CHLRE_17g722650v5 Uncharacterized protein, Chlamydomonas reinhardtii

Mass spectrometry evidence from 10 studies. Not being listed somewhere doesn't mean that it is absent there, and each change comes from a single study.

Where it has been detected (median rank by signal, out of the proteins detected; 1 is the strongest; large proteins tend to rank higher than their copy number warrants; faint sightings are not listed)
- cultured cells  no. 1300 of 3200 (10 studies, middle half 940 to 1700)

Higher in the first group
- stt7 knockout vs wild type [Chlamydomonas reinhardtii cells]: 1.6× (n=4)

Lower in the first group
- high light for 24 h vs normal light [Chlamydomonas reinhardtii cells grown photoautotrophically in TP medium (strains CC-124, CC-125 and CC-4375 IFT46::YFP)]: 2× (n=12)